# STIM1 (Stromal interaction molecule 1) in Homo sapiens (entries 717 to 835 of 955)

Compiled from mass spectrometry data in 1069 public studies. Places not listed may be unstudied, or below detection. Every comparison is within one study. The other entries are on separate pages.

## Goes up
  immune cell-depleted cell pellets (tumor, hepatocyte and stromal cells) from liver tissue of patients with hepatocellular carcinoma; hepatocellular carcinoma tumor vs adjacent non-tumorous liver: 1.9-fold (n=29)
  human LNCaP prostate cancer cells vs human RWPE-1 benign prostate epithelial cells; LNCaP prostate cancer cells vs benign RWPE-1 cells, both in MEM: 2.2-fold (n=3)
  human LUHMES cells differentiated towards neurons in culture; day 15 of differentiation vs day 0, wild type: 4.5-fold (n=3)
  surgically resected lung tissue from lung adenocarcinoma patients; lung adenocarcinoma vs matched adjacent normal lung: 4.6-fold (n=22)
  human MCF7 breast cancer cells; STARD7 shRNA knockdown vs control shRNA: 2.1-fold (n=3)
  human MDA-MB-231 breast cancer cells; palbociclib (7 days) vs DMSO, in serum-containing medium: 1.7-fold (n=2)
  human MDA-MB-231 breast cancer cells; palbociclib (7 days) vs DMSO, serum-free medium for the last 24 h: 1.5-fold (n=3)
  human MDA-MB-231 breast cancer cells vs human MCF-10A breast epithelial cells; MDA-MB-231 triple-negative breast cancer cells vs non-tumorigenic MCF-10A cells: 2.2-fold (n=9)
  human MDA-MB-231 triple-negative breast cancer cells; radioresistant vs parental (radiosensitive): 1.7-fold (n=3)
  human MM1.S multiple myeloma cells; dexamethasone plus spironolactone 10 µM vs solvent control: 1.5-fold (n=4)
  human MM.1S multiple myeloma cells; E14 (1 µM, 18 h) vs DMSO: 2.3-fold (n=4)
  extracellular vesicles secreted by human MOLM-14 acute myeloid leukemia cells; 10 nM crenolanib plus 50 nM HPI-1 vs DMSO control: 1.3-fold (n=3)
  primary human myotubes differentiated in culture from skeletal muscle myoblasts in serum-free medium; IGF1 supplementation vs none, day 7 of differentiation: 1.6-fold (n=4)
  primary human myotubes differentiated in culture from skeletal muscle myoblasts in serum-free medium; IGF1 supplementation vs none, day 8 of differentiation: 1.7-fold (n=4)
  primary human myotubes differentiated in culture from skeletal muscle myoblasts in serum-free medium; IGF1 supplementation vs none, day 9 of differentiation: 1.9-fold (n=4)
  primary human myotubes differentiated in culture from skeletal muscle myoblasts in serum-free medium; IGF1 supplementation vs none, day 10 of differentiation: 2.5-fold (n=4)
  primary human myotubes differentiated in culture from skeletal muscle myoblasts in serum-free medium; day 10 vs day 1 of differentiation, with IGF1: 1.9-fold (n=4)
  human OE33 oesophageal adenocarcinoma cells; radioresistant OE33R vs parental radiosensitive OE33P: 1.5-fold (n=4)
  human PANC-1 pancreatic cancer cells; RMC-7977 (168 h) vs DMSO: 1.7-fold (n=3)
  pancreatic cells differentiated in vitro from human embryonic stem cell line HUES8; day 59 duct-like organoids vs day 13 pancreatic progenitors: 1.5-fold (n=3)
  human PaTu-8902 pancreatic cancer cells; 500 nM brequinar (7 days) vs DMSO: 2.1-fold (n=3)
  human PaTu-8902 pancreatic cancer cells; 5 uM brequinar (7 days) vs DMSO: 2.4-fold (n=3)
  human PC3 prostate cancer cells vs human RWPE-1 benign prostate epithelial cells; PC3 prostate cancer cells vs benign RWPE-1 cells, both in MEM: 2.2-fold (n=3)
  human RD embryonal rhabdomyosarcoma cells; STAU1 knockdown vs control: 1.8-fold (n=3)
  human ReNcell neural stem cells differentiated into neurons; day 3 vs day 0 of neuronal induction, 2D culture: 1.9-fold (n=2)
  human ReNcell neural stem cells differentiated into neurons; day 8 vs day 0 of neuronal induction, 2D culture: 2.8-fold (n=2)
  human ReNcell neural stem cells differentiated into neurons; day 18 vs day 0 of neuronal induction, 2D culture: 2.6-fold (n=2)
  human ReNcell neural stem cells differentiated into neurons; day 3 vs day 0 of neuronal induction, 3D culture: 1.6-fold (n=2); this study has 2 more such comparisons
  human RPE1 cells arrested in G1 with palbociclib; palbociclib alone (enlarged) vs palbociclib plus Torin1 for 6 days: 1.6-fold (n=3)
  human RPE1 cells arrested in G1 with palbociclib; enlarged cells vs contact-inhibited cells, both in palbociclib for 6 days: 1.4-fold (n=3)
  human SH-SY5Y neuroblastoma cells; FT671 vs DMSO, undifferentiated: 1.9-fold (n=3)
  human SH-SY5Y neuroblastoma cells; retinoic acid in 10% FBS for 6 days vs undifferentiated: 2.6-fold (n=3)
  human SH-SY5Y neuroblastoma cells; retinoic acid then retinoic acid plus TPA in 10% FBS for 6 days vs undifferentiated: 2.4-fold (n=3)
  human SH-SY5Y neuroblastoma cells; retinoic acid then retinoic acid plus TPA in 3% FBS for 6 days vs undifferentiated: 1.9-fold (n=3)
  human SH-SY5Y neuroblastoma cells; differentiation for 10 days vs undifferentiated, wild type: 1.6-fold (n=3)
  sputum of adults and adolescents; primary ciliary dyskinesia vs cystic fibrosis before therapy: 2.3-fold (n=29)
  3D aggregates of human embryonic stem cell-derived cardiomyocytes (H9 line), 60 days old; sham-irradiated cultures at 7 days vs 1 day: 4.7-fold (n=5)
  human SUM159 breast cancer cells; MZ1-resistant vs parental: 1.5-fold (n=4)
  human SW620 colorectal adenocarcinoma cells vs human SW480 colorectal adenocarcinoma cells; SW620 vs SW480 cells: 2.1-fold (n=3)
  human naive pluripotent stem cells differentiated in 2D culture toward trophectoderm; 2% DMSO vs N2B27 medium without DMSO: 2-fold
  human U1 promonocytic cells latently infected with HIV-1; DON vs untreated: 1.3-fold (n=3)
  human U1 promonocytic cells latently infected with HIV-1; DON plus prostratin vs untreated: 1.4-fold (n=3)
  human U251 glioblastoma cells under continuous temozolomide treatment; temozolomide for 3 days vs untreated: 1.7-fold (n=5)
  human U251 glioblastoma cells under continuous temozolomide treatment; temozolomide for 6 days vs untreated: 2.4-fold (n=5)
  human U251 glioblastoma cells under continuous temozolomide treatment; temozolomide for 10 days vs untreated: 1.7-fold (n=5)

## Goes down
  human 22Rv1 prostate cancer cells; long-term zinc treatment vs untreated: 2.2-fold (n=3)
  human 22Rv1 prostate cancer cells; PeS-9 (4 µM, 48 h) vs DMSO vehicle: 1.9-fold (n=3)
  BRAF-inhibitor-resistant human A375R melanoma cells selected with PLX4032 vs human A375 melanoma cells; BRAF-inhibitor-resistant A375R vs parental A375, both DMSO-treated: 1.5-fold (n=4)
  large extracellular vesicles isolated from blood plasma of healthy adults; 7 days storage vs immediate processing, citrate tube: 11-fold (n=3)
  human BT-549 breast cancer cells vs human MCF-10A breast epithelial cells; BT-549 triple-negative breast cancer cells vs non-tumorigenic MCF-10A cells: 2.6-fold (n=9)
  human C3A hepatocellular carcinoma cells; 3D culture vs 2D culture: 1.9-fold (n=3)
  cultured human cells (FamC set); Torin vs DMSO: 1.4-fold (n=4)
  human DLD-1 colorectal cancer cells; miR-497-5p mimic vs negative control mimic: 2.2-fold (n=3)
  laser-microdissected epithelial cells from human fallopian tube lesions and high-grade serous carcinoma; invasive carcinoma vs FOXJ1-negative epithelium: 1.8-fold (n=6)
  AIFM1 complex size-exclusion fractions (100-200 kDa) of lysates from human HEK293T cells; AIFM1 knockout vs wild type: quantified only in Wild type (n=4)
  human HEK293T cells; MG132 vs DMSO in complete medium: 1.9-fold (n=4)
  human HEK293T cells; MG132 vs DMSO in cysteine-free medium: 1.8-fold (n=4)
  hepatic progenitor cells (day 9 of differentiation) derived from human embryonic stem cells; HNF4A DNA-binding domain deletion vs wild type, at day 9: 1.9-fold (n=4)
  immature hepatocytes (day 16 of differentiation) derived from human embryonic stem cells; HNF4A DNA-binding domain deletion vs wild type, at day 16: 3.3-fold (n=4)
  human Huh7.5 hepatoma cells transduced with lentivirus; dengue virus 2 infection vs mock, in empty-vector control cells: 2.2-fold (n=5)
  human induced pluripotent stem cells 201B7 vs human dermal fibroblasts HDF1388 in culture; iPSC 201B7 vs parental dermal fibroblasts: 6.9-fold (n=3)
  human K029A melanoma cells; chronic BRAF-inhibitor resistant vs parental, both DMSO-treated: 5-fold (n=3)
  human K562 leukemia cells; CDS2 knockout vs control sgRNA: 1.8-fold (n=4)
  early-stage non-small cell lung cancer tumours; large cell neuroendocrine carcinoma vs adenocarcinoma: 1.3-fold (n=10)
  human MCF7 breast cancer cells; long-term estrogen-deprived (LTED) cells in their own estrogen-free medium vs parental cells in normal medium: 1.6-fold (n=3)
  human MCF7 breast cancer cells; long-term estrogen deprivation vs parental regular medium: 1.5-fold (n=3)
  WHO grade I meningioma tumour tissue from patients; formalin-fixed paraffin-embedded vs fresh frozen preservation: 1.6-fold (n=8)
  formalin-fixed paraffin-embedded pancreas tissue from people; pancreatoblastoma vs normal: 1.6-fold (n=9)
  laser-microdissected cells from formalin-fixed prostate tissue of a patient with signet ring cell carcinoma; signet ring carcinoma cells vs non-cancerous epithelial cells: 1.8-fold (n=3)
  human induced pluripotent stem cell-derived retinal pigment epithelium monolayers; 48 h after enzymatic dissociation vs undissociated monolayer: 1.5-fold (n=3)
  right ventricular myocardium of human hearts; HFrEF without right ventricular dysfunction vs non-failing donor hearts: 1.9-fold (n=10)

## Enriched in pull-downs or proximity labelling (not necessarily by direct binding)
  streptavidin pull-downs from human 16HBE bronchial epithelial cells; CAR-BirA BioID vs control construct: 660-fold (n=4)
  anti-HA pull-downs of ER-enriched post-mitochondrial fractions from human A549 cells; calnexin-HA pull-down vs untagged-cell pull-down, mock-infected: 20-fold (n=6)
  streptavidin pull-downs of biotinylated proteins from CD9-knockout human A549 lung epithelial cells; CD9-TurboID vs cytosolic TurboID, 30 min biotin: 4.3-fold (n=3)
  streptavidin pull-downs of biotinylated proteins from CD9-knockout human A549 lung epithelial cells; CD9-TurboID vs cytosolic TurboID, 60 min biotin: 7.3-fold (n=3)
  streptavidin pull-downs of biotinylated proteins from CD9-knockout human A549 lung epithelial cells; CD9-TurboID vs cytosolic TurboID, 240 min biotin: 18-fold (n=3)
  streptavidin pull-downs of biotinylated proteins from human cells expressing TurboID constructs; TurboID-KCNK3 pull-down vs YFP or empty-vector control: 36-fold (n=4)
  streptavidin pull-downs from human cells expressing miniTurbo-OPTN-GFP; biotin labeling vs no biotin, both after bafilomycin A1 pretreatment: 33-fold (n=4)
  GFP-nanobody pull-downs from human endothelial cells expressing mEGFP-tagged proteins; mEGFP-STXBP5 VAMP-like domain pull-down vs mEGFP alone: 3.4-fold (n=3)
  streptavidin pull-downs of biotinylated proteins from human HAP1 cells; TurboID-PARP7 pull-down vs parental cells without TurboID: quantified only in TurboID-PARP7 (n=3)
  immunoprecipitates from DSP-crosslinked human HCT116 cells; anti-PDZD8 immunoprecipitation vs no-antibody control: 11-fold (n=3)
  immunoprecipitates from DSP-crosslinked human HCT116 cells; anti-Protrudin immunoprecipitation vs no-antibody control: 15-fold (n=3)
  streptavidin pull-downs of biotinylated proteins from human HEK293 Flp-In T-REx cells expressing FLAG-TurboID constructs; RNPS1 C-terminal deletion-TurboID vs NLS-TurboID control: quantified only in RNPS1 DelC (n=4)
  streptavidin pull-downs of biotinylated proteins from human HEK293 Flp-In T-REx cells expressing FLAG-TurboID constructs; RNPS1 RRM-TurboID vs NLS-TurboID control: quantified only in RNPS1 RRM (n=4)
  anti-GFP pull-downs from whole cell lysates of human HEK293 cells; STIM1-GFP pull-down vs GFP alone: quantified only in WCL STIM1-GFP (n=3)
  streptavidin pull-downs of biotinylated proteins from human HEK293 DPP9 knockout Flp-In T-REx cells; HA-miniTurboID-DPP9 S730A pull-down vs cells without bait, both with thapsigargin: 16-fold (n=2)
  human 293T cells expressing APEX2 alone or APEX2-tagged ER exit site components; APEX2-SEC12 vs APEX2 alone, in TECPR2 mutant cells: quantified only in MUT SEC12 (n=4)
  streptavidin pull-downs from human HEK293T cells; miniTurbo-CSNK1G1 (30 min biotin) vs miniTurbo-V5 alone (60 min biotin): 5.6-fold (n=3)
  probe-labelled, click-enriched proteins from human HEK293T cells overexpressing ZDHHC20; ZDHHC20(Y181G) vs wild-type ZDHHC20, both labelled with 18-Bz probe: quantified only in Y181G mutant (n=4)
  streptavidin pull-downs of biotinylated proteins from human HEK293T cells transiently expressing APEX2 fusion proteins; GPER1-APEX2 proximity labelling vs APEX2-NES control: 2.9-fold (n=3)
  streptavidin pull-downs of biotinylated proteins from human HEK293T cells transiently expressing APEX2 fusion proteins; GPER1-APEX2 with estradiol vs APEX2-NES control: 2.7-fold (n=3)
  human HEK293T cells expressing EMC3-mScarlet epitope-tag constructs; ER-tag anti-HA IP vs control-tag IP: 470-fold (n=3)
  streptavidin pull-downs from human HepG2 cells; split BirA* at lipid droplet-mitochondria contacts vs untransduced cells: quantified only in split BirA* (n=4)
  anti-HA pull-downs from human HT29 colorectal cancer cells with doxycycline-induced transgene; POU5F1B-HA pull-down vs GFP control: 2.4-fold (n=3)
  streptavidin pull-downs of miniTurbo proximity labelling in human KBM7 cells; APH1A-miniTurbo pull-down vs GFP-miniTurbo, both DMSO: 3.3-fold (n=3)
  streptavidin pull-downs of biotinylated proteins from human MRC-5/hTERT lung fibroblasts expressing TurboID fusions; IFNAR1-TurboID vs Lyn11-GFP-TurboID, no IFN-α2: 5.8-fold (n=2)
  streptavidin pull-downs of biotinylated proteins from human MRC-5/hTERT lung fibroblasts expressing TurboID fusions; IFNAR1-TurboID vs Lyn11-GFP-TurboID, both with IFN-α2 for 20 min: 8.4-fold (n=3)
  streptavidin pull-downs of biotinylated proteins from human MRC-5/hTERT lung fibroblasts expressing TurboID fusions; IFNAR1-TurboID vs Lyn11-GFP-TurboID, both with IFN-α2 for 60 min: 6.6-fold (n=3)
  streptavidin pull-downs of biotinylated proteins from human MRC-5/hTERT lung fibroblasts expressing TurboID fusions; IFNAR2-TurboID vs Lyn11-GFP-TurboID, no IFN-α2: 2.5-fold (n=3)
  streptavidin pull-downs of biotinylated proteins from human MRC-5/hTERT lung fibroblasts expressing TurboID fusions; IFNAR2-TurboID vs Lyn11-GFP-TurboID, both with IFN-α2 for 20 min: 4-fold (n=3)
  streptavidin pull-downs from human NB4 promyelocytic leukemia cells differentiated with ATRA for 7 days; BirA-KINDLIN3 vs wild type, both with biotin: 6.3-fold (n=3)
  probe-labelled, click-enriched proteins from human PANC-1 cells overexpressing ZDHHC15; ZDHHC15(Y184G) vs wild-type ZDHHC15, both labelled with 20-cPr probe: quantified only in Y184G mutant (n=4)
  probe-labelled, click-enriched proteins from human PANC-1 cells overexpressing ZDHHC20; ZDHHC20(Y181G) vs wild-type ZDHHC20, both labelled with 18-Bz probe: quantified only in Y181G mutant (n=4)
  streptavidin pull-downs from human RCC4 clear cell renal carcinoma cells expressing TurboID fusions; HILPDA-TurboID pull-down vs NES-TurboID pull-down: 8.4-fold (n=2)
  streptavidin pull-downs from human RPMI8226 cells expressing TurboID-CSN5; TurboID-CSN5 with biotin vs without biotin: 3.3-fold (n=3)
  streptavidin-enriched proteins from human SJSA-1 cells photo-crosslinked with clickable probes; probe 2 vs Navtemadlin alone without probe: quantified only in Probe 2 (n=4)
  biotin-azide Neutravidin pull-downs of photo-crosslinked probe-labelled proteins from human SJSA-1 cells; OB-b3 probe (1 µM) vs null probe (20 µM): quantified only in OB-b3 probe (n=4)
  biotin-azide Neutravidin pull-downs of photo-crosslinked probe-labelled proteins from human SJSA-1 cells; OP-1 probe (10 µM) vs null probe (20 µM): quantified only in OP-1 probe (n=4)
  biotin-azide Neutravidin pull-downs of photo-crosslinked probe-labelled proteins from human SJSA-1 cells; PP-2 probe (5 µM) vs null probe (20 µM): quantified only in PP-2 probe (n=4)
  streptavidin-type (NeutrAvidin) enrichment of probe-labelled proteins from human SJSA-1 cells; OB-b3 probe vs parent compound OB-b alone: quantified only in probe (n=4)
  BioID proximity-labelled proteins from human T-REx HEK293 cells; Env BioID vs negative control: 4.4-fold (n=4)
  BioID proximity-labelled proteins from human T-REx HEK293 cells; NS2A BioID vs negative control: 5.1-fold (n=3)
  BioID proximity-labelled proteins from human T-REx HEK293 cells; NS2B BioID vs negative control: 3.9-fold (n=4)
  BioID proximity-labelled proteins from human T-REx HEK293 cells; NS4A BioID vs negative control: 12-fold (n=4)
  BioID proximity-labelled proteins from human T-REx HEK293 cells; NS4B BioID vs negative control: 6-fold (n=4)
  APEX2 proximity-labelling streptavidin pull-downs from human U2OS Flp-In T-REx cells expressing mitochondria-anchored FRB-FIS1; APEX2-ULK1-K46I vs APEX2 alone, both tethered to mitochondria: 3.1-fold (n=3)

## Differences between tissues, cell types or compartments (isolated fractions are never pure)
  Homo sapiens A549 cells; late vs early endosomes, infected without amphotericin B: 1.7-fold lower (n=3)
  extracellular vesicles isolated by density gradient from postmortem brain tissue of individuals with Alzheimer's disease; density fraction 7 (mitochondria-enriched EVs) vs fraction 4 (endo-lysosomal-enriched EVs): 2-fold higher (n=8)
  Homo sapiens CD4+ T cells; membrane/organelle fraction vs cytosol, resting cells: 3.9-fold higher (n=3)